Protein content of the laser-microdissected middle zone of human knee articular cartilage

Knee articular cartilage from older men without osteoarthritis and from osteoarthritis patients undergoing total knee replacement was cryosectioned. The middle (intermediate) zone was isolated by laser microdissection and digested in place for label-free LC-MS/MS. Chondrocytes are the only cells in this avascular tissue, and the middle zone is rich in proteoglycan. Healthy and osteoarthritic samples are pooled here.

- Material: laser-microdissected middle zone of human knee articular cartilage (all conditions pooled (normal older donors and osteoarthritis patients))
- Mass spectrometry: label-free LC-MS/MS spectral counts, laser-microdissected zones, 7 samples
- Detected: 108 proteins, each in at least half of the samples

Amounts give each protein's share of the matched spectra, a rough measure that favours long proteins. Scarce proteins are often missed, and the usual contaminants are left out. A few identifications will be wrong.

rank,gene,protein_id,description,abundance (%),found_in
1,ACAN,P16112,Aggrecan core protein,9.4,7/7
2,FN1,P02751,Fibronectin,8.2,7/7
3,COMP,P49747,Cartilage oligomeric matrix protein,7.9,7/7
4,COL2A1,P02458,Collagen alpha-1(II) chain,4.3,7/7
5,BGN,P21810,Biglycan,3.9,7/7
6,COL6A3,P12111,Collagen alpha-3(VI) chain,3.8,7/7
7,CILP,O75339,Cartilage intermediate layer protein 1,3.8,7/7
8,PRELP,P51888,Prolargin,3.7,7/7
9,HAPLN1,P10915,Hyaluronan and proteoglycan link protein 1,3,7/7
10,CILP2,Q8IUL8,Cartilage intermediate layer protein 2,2.8,7/7
11,CLU,P10909,Clusterin,2.7,7/7
12,THBS1,P07996,Thrombospondin-1,2.4,7/7
13,ALB,P02768,Albumin,2.3,6/7
14,DCN,P07585,Decorin,2.2,7/7
15,FBN1,P35555,Fibrillin-1,2.1,7/7
16,VIM,P08670,Vimentin,2.1,7/7
17,FMOD,Q06828,Fibromodulin,2.1,7/7
18,LUM,P51884,Lumican,1.5,7/7
19,COL12A1,Q99715,Collagen alpha-1(XII) chain,1.3,6/7
20,PKM,P14618,Pyruvate kinase PKM,1.2,7/7
21,COL6A1,P12109,Collagen alpha-1(VI) chain,1.2,7/7
22,LYZ,P61626,Lysozyme C,1.1,7/7
23,ANXA2,P07355,Annexin A2,1,7/7
24,MFGE8,Q08431,Lactadherin,0.95,7/7
25,SRPX2,O60687,Sushi repeat-containing protein SRPX2,0.83,7/7
26,OGN,P20774,Mimecan,0.82,7/7
27,CHAD,O15335,Chondroadherin,0.7,7/7
28,PLA2G2A,P14555,"Phospholipase A2, membrane associated",0.65,7/7
29,ACTB,P60709,"Actin, cytoplasmic 1",0.64,7/7
30,GAPDH,P04406,Glyceraldehyde-3-phosphate dehydrogenase,0.63,7/7
31,ENO1,P06733,Alpha-enolase,0.6,6/7
32,ANG,P03950,Angiogenin,0.58,7/7
33,HSPG2,P98160,Basement membrane-specific heparan sulfate proteoglycan core protein,0.55,7/7
34,APOD,P05090,Apolipoprotein D,0.53,5/7
35,COL6A2,P12110,Collagen alpha-2(VI) chain,0.52,7/7
36,PGK1,P00558,Phosphoglycerate kinase 1,0.48,6/7
37,ANXA5,P08758,Annexin A5,0.47,7/7
38,PCOLCE2,Q9UKZ9,Procollagen C-endopeptidase enhancer 2,0.43,7/7
39,SOD3,P08294,Extracellular superoxide dismutase [Cu-Zn],0.42,7/7
40,H4C1,P62805,Histone H4,0.41,7/7
41,GSN,P06396,Gelsolin,0.41,7/7
42,PRG4,Q92954,Proteoglycan 4,0.41,7/7
43,P0DOX5,P0DOX5,Immunoglobulin gamma-1 heavy chain,0.39,5/7
44,COL9A2,Q14055,Collagen alpha-2(IX) chain,0.39,7/7
45,PRDX1,Q06830,Peroxiredoxin-1,0.38,7/7
46,FGFBP2,Q9BYJ0,Fibroblast growth factor-binding protein 2,0.38,7/7
47,ANXA1,P04083,Annexin A1,0.37,6/7
48,MSN,P26038,Moesin,0.37,7/7
49,LDHA,P00338,L-lactate dehydrogenase A chain,0.37,7/7
50,ANXA6,P08133,Annexin A6,0.32,7/7
51,HTRA1,Q92743,Serine protease HTRA1,0.31,7/7
52,COL3A1,P02461,Collagen alpha-1(III) chain,0.31,6/7
53,COL1A2,P08123,Collagen alpha-2(I) chain,0.29,7/7
54,MMP3,P08254,Stromelysin-1,0.28,5/7
55,MATN3,O15232,Matrilin-3,0.27,6/7
56,SERPINF1,P36955,Pigment epithelium-derived factor,0.26,5/7
57,TIMP3,P35625,Metalloproteinase inhibitor 3,0.24,6/7
58,C3,P01024,Complement C3,0.24,7/7
59,H2BC26,Q8N257,Histone H2B type 3-B,0.21,6/7
60,MIA,Q16674,Melanoma-derived growth regulatory protein,0.21,7/7
61,RNASE4,P34096,Ribonuclease 4,0.2,6/7
62,SERPINA1,P01009,Alpha-1-antitrypsin,0.19,4/7
63,GDF10,P55107,Growth/differentiation factor 10,0.19,6/7
64,APCS,P02743,Serum amyloid P-component,0.19,4/7
65,COL9A1,P20849,Collagen alpha-1(IX) chain,0.19,6/7
66,OMD,Q99983,Osteomodulin,0.19,6/7
67,PCOLCE,Q15113,Procollagen C-endopeptidase enhancer 1,0.19,7/7
68,CFH,P08603,Complement factor H,0.18,6/7
69,MGP,P08493,Matrix Gla protein,0.18,7/7
70,AMBP,P02760,Protein AMBP,0.18,5/7
71,TPI1,P60174,Triosephosphate isomerase,0.16,7/7
72,CXCL12,P48061,Stromal cell-derived factor 1,0.16,5/7
73,CLEC3B,P05452,Tetranectin,0.16,4/7
74,UBA52,P62987,Ubiquitin-ribosomal protein eL40 fusion protein,0.15,6/7
75,CLEC3A,O75596,C-type lectin domain family 3 member A,0.15,5/7
76,H3-3A,P84243,Histone H3.3,0.14,7/7
77,IGHG2,P01859,Immunoglobulin heavy constant gamma 2,0.14,5/7
78,CFD,P00746,Complement factor D,0.14,4/7
79,CDH1,P12830,Cadherin-1,0.14,7/7
80,HPX,P02790,Hemopexin,0.14,4/7
81,GSTP1,P09211,Glutathione S-transferase P,0.13,6/7
82,EEF1A1,P68104,Elongation factor 1-alpha 1,0.13,7/7
83,SLPI,P03973,Antileukoproteinase,0.12,6/7
84,ORM1,P02763,Alpha-1-acid glycoprotein 1,0.12,4/7
85,PEBP1,P30086,Phosphatidylethanolamine-binding protein 1,0.11,5/7
86,H2AC4/H2AC1,P04908,Histone H2A type 1-B/E,0.11,7/7
87,GNAI2,P04899,Guanine nucleotide-binding protein G(i) subunit alpha-2,0.1,7/7
88,COL11A1,P12107,Collagen alpha-1(XI) chain,0.1,7/7
89,RNASE1,P07998,Ribonuclease pancreatic,0.1,5/7
90,SCRG1,O75711,Scrapie-responsive protein 1,0.1,7/7
91,YWHAZ,P63104,14-3-3 protein zeta/delta,0.1,7/7
92,COL11A2,P13942,Collagen alpha-2(XI) chain,0.1,6/7
93,RAB8A,P61006,Ras-related protein Rab-8A,0.098,6/7
94,PRDX2,P32119,Peroxiredoxin-2,0.097,6/7
95,ANXA4,P09525,Annexin A4,0.093,5/7
96,CYTL1,Q9NRR1,Cytokine-like protein 1,0.091,4/7
97,C1QC,P02747,Complement C1q subcomponent subunit C,0.088,4/7
98,LECT2,O14960,Leukocyte cell-derived chemotaxin-2,0.084,5/7
99,HSPA1A,P0DMV8,Heat shock 70 kDa protein 1A,0.081,5/7
100,FTL,P02792,Ferritin light chain,0.08,5/7
101,SERPINE2,P07093,Glia-derived nexin,0.08,5/7
102,S100A6,P06703,Protein S100-A6,0.075,5/7
103,LGALS1,P09382,Galectin-1,0.075,4/7
104,PARK7,Q99497,Parkinson disease protein 7,0.073,4/7
105,SLC44A2,Q8IWA5,Choline transporter-like protein 2,0.066,4/7
106,MELTF,P08582,Melanotransferrin,0.062,4/7
107,PRDX6,P30041,Peroxiredoxin-6,0.059,4/7
108,C1QB,P02746,Complement C1q subcomponent subunit B,0.057,4/7

Aggrecan, COMP and type II collagen sit near the top, as expected for the proteoglycan-rich middle zone, with the link protein HAPLN1 and CILP/CILP2 close behind. A few intracellular chondrocyte proteins also appear, such as vimentin and the glycolytic enzymes PKM, GAPDH, ENO1 and PGK1, but the enzymes rank well below the major matrix proteins.